# PA0468 (Virginiamycin B lyase), Pseudomonas aeruginosa

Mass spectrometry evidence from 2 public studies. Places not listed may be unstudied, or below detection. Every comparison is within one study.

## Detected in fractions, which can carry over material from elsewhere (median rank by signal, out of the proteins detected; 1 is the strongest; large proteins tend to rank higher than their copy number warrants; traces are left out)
- cultured cells, culture medium; rank 160 of 590 (1 study)

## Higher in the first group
- Pseudomonas aeruginosa clinical isolate LESB58 grown in cation-adjusted Mueller-Hinton broth; hydrogen peroxide (2 h) vs untreated 2 h control: 6.6× (n=4)

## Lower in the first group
- Pseudomonas aeruginosa clinical isolate LESB58 grown in cation-adjusted Mueller-Hinton broth; piperacillin (4 h) vs untreated 4 h control: 4.2× (n=4)